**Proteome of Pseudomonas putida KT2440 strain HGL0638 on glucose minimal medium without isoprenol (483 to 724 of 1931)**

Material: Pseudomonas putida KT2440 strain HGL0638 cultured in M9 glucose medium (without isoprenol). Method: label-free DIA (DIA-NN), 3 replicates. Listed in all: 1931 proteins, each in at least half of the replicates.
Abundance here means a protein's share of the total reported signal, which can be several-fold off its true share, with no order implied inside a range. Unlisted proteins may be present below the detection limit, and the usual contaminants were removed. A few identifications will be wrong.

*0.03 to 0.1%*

| Symbol | Name |
| --- | --- |
| acdA |  |
| algP | Transcriptional regulatory protein AlgP |
| arcC | Carbamate kinase |
| aruG |  |
| astE | Succinylglutamate desuccinylase |
| atpE | ATP synthase subunit c |
| bamD | Outer membrane protein assembly factor BamD |
| bfr-I | Bacterioferritin |
| cheZ | Protein phosphatase CheZ |
| cmk | Cytidylate kinase |
| ctpA | Carboxy-terminal-processing protease |
| cysE | serine O-acetyltransferase |
| dnaA | Chromosomal replication initiator protein DnaA |
| dnaJ | Chaperone protein DnaJ |
| dppD | ABC-type dipeptide transporter |
| fabA | 3-hydroxydecanoyl-[acyl-carrier-protein] dehydratase |
| fadA | 3-ketoacyl-CoA thiolase |
| glnK | Activator of NRII(GlnL/NtrB) phosphatase |
| gloA | Lactoylglutathione lyase |
| gntP |  |
| gor | Glutathione reductase |
| gtsB | Mannose/glucose ABC transporter, permease protein |
| hemY |  |
| hldE | Bifunctional protein HldE |
| hsdM | site-specific DNA-methyltransferase (adenine-specific) |
| infA | Translation initiation factor IF-1 |
| ispH | 4-hydroxy-3-methylbut-2-enyl diphosphate reductase |
| katA | Catalase |
| lepB | Signal peptidase I |
| ligA | DNA ligase |
| lipA | Lipoyl synthase |
| lldD | L-lactate dehydrogenase |
| lolA | Outer-membrane lipoprotein carrier protein |
| mcpQ | Methyl-accepting chemotaxis protein McpQ |
| metQ | Methionine ABC transporter, periplasmic binding protein |
| mpl | UDP-N-acetylmuramate--L-alanyl-gamma-D-glutamyl-meso-2,6-diaminoheptandioate ligase |
| mrp | Iron-sulfur cluster carrier protein |
| mupP | N-acetylmuramic acid 6-phosphate phosphatase |
| murE | UDP-N-acetylmuramoyl-L-alanyl-D-glutamate--2,6-diaminopimelate ligase |
| ndh | NADH dehydrogenase |
| nuoI | NADH-quinone oxidoreductase subunit I |
| panC | Pantothenate synthetase |
| parB | Probable chromosome-partitioning protein ParB |
| parE | DNA topoisomerase 4 subunit B |
| pcnB | Poly(A) polymerase I |
| pheA | Bifunctional chorismate mutase/prephenate dehydratase |
| PP_0241 | Transporter |
| PP_0591 | Adenine deaminase |
| PP_0596 | Omega-amino acid--pyruvate aminotransferase |
| PP_0640 | ATPase AAA-type core domain-containing protein |
| PP_0658 | Homocysteine S-methyltransferase family protein |
| PP_0693 | Chromosome partitioning protein ParA |
| PP_0998 | DUF5064 domain-containing protein |
| PP_1322 | Lipoprotein |
| PP_1347 | Glutathione S-transferase family protein |
| PP_1423 | Uncharacterized protein |
| PP_1635 | DNA-binding response regulator |
| PP_1756 | DUF2059 domain-containing protein |
| PP_1826 | Hydrolase, isochorismatase family |
| PP_1838 | Sulfatase N-terminal domain-containing protein |
| PP_1845 | Enoyl-CoA hydratase/isomerase family protein |
| PP_1876 | ATP/GTP-binding protein of the AAA+ family |
| PP_2084 | Putative 4-hydroxy-4-methyl-2-oxoglutarate aldolase |
| PP_2364 | Peptidase M14 domain-containing protein |
| PP_2380 | Transporter |
| PP_3248 | Dyp-type peroxidase family protein |
| PP_3662 | AMP nucleosidase |
| PP_3707 | DUF6602 domain-containing protein |
| PP_4017 | JmjC domain-containing protein |
| PP_4178 | Dienelactone hydrolase family protein |
| PP_4573 | ATPase, AAA family |
| PP_4802 | UPF0250 protein PP_4802 |
| PP_4881 | Iron ABC transporter, periplasmic iron-binding protein |
| pqqD1 | PqqA binding protein 1 |
| pqqE | PqqA peptide cyclase |
| proI | Pyrroline-5-carboxylate reductase |
| prpC | Citrate synthase |
| ptxS | HTH-type transcriptional regulator PtxS |
| purE | N5-carboxyaminoimidazole ribonucleotide mutase |
| pyrF | Orotidine 5'-phosphate decarboxylase |
| rbfA | Ribosome-binding factor A |
| rbsB | Ribose ABC transporter, periplasmic ribose-binding subunit |
| ribAB-I | 3,4-dihydroxy-2-butanone 4-phosphate synthase |
| rpoN | RNA polymerase sigma-54 factor |
| rpoZ | DNA-directed RNA polymerase subunit omega |
| rsfS | Ribosomal silencing factor RsfS |
| spuE | Spermidine/putrescine ABC transporter-periplasmic subunit |
| tal | Transaldolase |
| tgt | Queuine tRNA-ribosyltransferase |
| tolC | Agglutination protein |
| tpiA | Triosephosphate isomerase |
| trpC | Indole-3-glycerol phosphate synthase |
| xenB | Xenobiotic reductase B |
| yajC | Sec translocon accessory complex subunit YajC |
| ydiJ | D-2-hydroxyglutarate dehydrogenase |
| yegQ | Peptidase |
| yidC | Membrane protein insertase YidC |
| zapE | Cell division protein ZapE |

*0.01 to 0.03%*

| Gene | Name |
| --- | --- |
| alaA | Glutamate-pyruvate aminotransferase AlaA |
| algB | Alginate biosynthesis transcriptional regulatory protein AlgB |
| algC | Phosphomannomutase/phosphoglucomutase |
| aotP | Arginine/ornithine transport ATP-binding protein AotP |
| apeB | Probable M18 family aminopeptidase 2 |
| aroC | Chorismate synthase |
| braG |  |
| cbpA | Curved DNA-binding protein |
| ccoO-II | Cytochrome c oxidase subunit, cbb3-type |
| ccoP-II | Cbb3-type cytochrome c oxidase subunit |
| cheY | Response regulator for chemotactic signal transduction |
| copA |  |
| copB |  |
| corC | Magnesium and cobalt efflux protein CorC |
| cysA | Sulfate/thiosulfate import ATP-binding protein CysA |
| cysB | Transcriptional dual regulator / CysB-O-acetyl-L-serine |
| cysG | Siroheme synthase |
| dapF | Diaminopimelate epimerase |
| ddlB | D-alanine--D-alanine ligase B |
| dsbA | Thiol:disulfide interchange protein |
| dsbE |  |
| elbB | Glyoxalase |
| era | GTPase Era |
| estB | Carboxylesterase 2 |
| fbpA | Iron(III) iron ABC transporter, periplasmic iron-binding protein |
| fliS | Flagellar secretion chaperone FliS |
| fmt | Methionyl-tRNA formyltransferase |
| fpr-II | ferredoxin--NADP(+) reductase |
| gcvT-I | aminomethyltransferase |
| gdhA | Glutamate dehydrogenase |
| ghrB | 2-ketoaldonate reductase / hydroxypyruvate/glyoxylate reductase |
| glmU | Bifunctional protein GlmU |
| gltR-II | DNA-binding response regulator |
| gnd |  |
| gpsA | Glycerol-3-phosphate dehydrogenase [NAD(P)+] |
| grxD | Glutaredoxin |
| hemE | Uroporphyrinogen decarboxylase |
| hemF | Oxygen-dependent coproporphyrinogen-III oxidase |
| hinT | Aminoacyl-adenylate hydrolase/purine nucleoside phosphoramidase |
| hisB | Imidazoleglycerol-phosphate dehydratase |
| hisP | Histidine lysine / arginine / ornithine ABC transporter-ATP binding subunit |
| hprA | Glycerate dehydrogenase |
| hrpA | RNA helicase |
| hyuC | N-carbamoyl-beta-alanine amidohydrolase/allantoine amidohydrolase 2 |
| ihfA | Integration host factor subunit alpha |
| ilvA-I | L-threonine dehydratase |
| iscU | Iron-sulfur cluster assembly scaffold protein IscU |
| kauB | 4-guanidinobutyraldehyde dehydrogenase |
| kdsC | 3-deoxy-D-manno-octulosonate 8-phosphate phosphatase KdsC |
| mcpG | Methyl-accepting chemotaxis protein McpG |
| mcpS | Methyl-accepting chemotaxis protein McpS |
| metF | Methylenetetrahydrofolate reductase |
| mmsA-I | methylmalonate-semialdehyde dehydrogenase (CoA acylating) |
| mmsA-II | methylmalonate-semialdehyde dehydrogenase (CoA acylating) |
| mnmG | tRNA uridine 5-carboxymethylaminomethyl modification enzyme MnmG |
| moaB-I | Molybdenum cofactor biosynthesis protein B |
| mqo2 | Probable malate:quinone oxidoreductase 2 |
| mreC | Cell shape-determining protein MreC |
| murD | UDP-N-acetylmuramoylalanine--D-glutamate ligase |
| murF | UDP-N-acetylmuramoyl-tripeptide--D-alanyl-D-alanine ligase |
| mvaB | hydroxymethylglutaryl-CoA lyase |
| nadB | L-aspartate oxidase |
| nagZ | Beta-hexosaminidase |
| ompR | DNA-binding dual transcriptional regulator OmpR |
| oprG | Outer membrane protein OprG |
| pdxJ | Pyridoxine 5'-phosphate synthase |
| petB | Cytochrome b |
| PP_0183 | Glutathione S-transferase |
| PP_0368 | 3-methylmercaptopropionyl-CoA dehydrogenase |
| PP_0375 | Prolyl oligopeptidase family protein |
| PP_0564 | DUF2333 family protein |
| PP_0763 | Medium-chain-fatty-acid CoA ligase |
| PP_0855 | Ancillary SecYEG translocon subunit |
| PP_1111 | Synthetase |
| PP_1134 | FAD-dependent protein C-terminal domain-containing protein |
| PP_1143 | 3-hydroxyisobutyrate dehydrogenase family protein |
| PP_1236 | Glycine cleavage system transcriptional repressor |
| PP_1291 | PhoH family protein |
| PP_1352 | Nucleotide-binding protein PP_1352 |
| PP_1518 | DUF4197 domain-containing protein |
| PP_1720 | Alcohol dehydrogenase, zinc-containing |
| PP_1779 | Lipopolysaccharide ABC export system, ATP-binding protein |
| PP_1842 | Glutamine amidotransferase, class I |
| PP_1878 | Uncharacterized protein |
| PP_2128 | CheV-like chemotaxis protein |
| PP_2217 | enoyl-CoA hydratase |
| PP_2370 | DUF934 domain-containing protein |
| PP_2662 | Porin domain-containing protein |
| PP_2664 | histidine kinase |
| PP_2668 | ABC efflux transporter, ATP-binding protein |
| PP_3693 | Transcriptional regulator MvaT, P16 subunit |
| PP_3768 | Shikimate 5-dehydrogenase |
| PP_4283 | Transcriptional regulator, GntR family |
| PP_4379 | Beta-ketoacyl-acyl-carrier-protein synthase I |
| PP_4696 | Alginate biosynthesis transcriptional regulatory protein AlgB |
| PP_4776 | AsnC family transcriptional regulator |
| PP_4937 | Toluene tolerance protein |
| PP_4969 | DUF1090 domain-containing protein |
| PP_4975 | Long-chain acyl-CoA thioester hydrolase family protein |
| PP_4983 | Tryptophan 2-monooxygenase |
| PP_5201 | UPF0149 protein PP_5201 |
| PP_5232 | Transcriptional regulator SutA RNAP-binding domain-containing protein |
| PP_5267 | Cytochrome c5 |
| PP_5292 | Catabolite repression control protein |
| PP_5295 | YicC family protein |
| prfC | Peptide chain release factor 3 |
| prpB | 2-methylisocitrate lyase |
| ptxB | Phosphonate transport system-binding protein |
| purK | N5-carboxyaminoimidazole ribonucleotide synthase |
| pydX | dihydrouracil dehydrogenase (NAD(+)) |
| pyrD | Dihydroorotate dehydrogenase (quinone) |
| pyrE | Orotate phosphoribosyltransferase |
| queA | S-adenosylmethionine:tRNA ribosyltransferase-isomerase |
| rhdA | Sulfurtransferase |
| rhlB | ATP-dependent RNA helicase RhlB |
| ribA | GTP cyclohydrolase-2 |
| rimO | Ribosomal protein uS12 methylthiotransferase RimO |
| rlmN | Dual-specificity RNA methyltransferase RlmN |
| rpmI | Large ribosomal subunit protein bL35 |
| rpoS | RNA polymerase sigma factor RpoS |
| rsmH | Ribosomal RNA small subunit methyltransferase H |
| sbp-I | Sulfate ABC transporter |
| sdhC | Succinate dehydrogenase cytochrome b556 subunit |
| spuB | Glutamylpolyamine synthetase |
| spuI | Glutamylpolyamine synthetase |
| stcD | N-methylproline demethylase |
| tauA | Taurine ABC transporter periplasmic binding subunit |
| tesB | Acyl-CoA thioesterase 2 |
| tldD | Protease involved in Microcin B17 maturation and in sensitivity to the DNA gyrase inhibitor LetD |
| tolQ | Tol-Pal system protein TolQ |
| trmJ | tRNA (cytidine/uridine-2'-O-)-methyltransferase TrmJ |
| trpE | Anthranilate synthase component 1 |
| tsaE | tRNA threonylcarbamoyladenosine biosynthesis protein TsaE |
| ttg2D | Toluene tolerance protein |
| ttgA | Probable efflux pump periplasmic linker TtgA |
| ubiD | 3-octaprenyl-4-hydroxybenzoate carboxy-lyase |
| uvrA | UvrABC system protein A |
| vacJ | VacJ lipoprotein |
| xpt | Xanthine phosphoribosyltransferase |
| ybeZ | PhoH-like protein |
| yghU | GSH-dependent disulfide bond oxidoreductase |
| ygiF | Thiamine triphosphatase |
| yhgF | Transcriptional accessory protein |
| yiaD | OmpA/MotB domain-containing protein |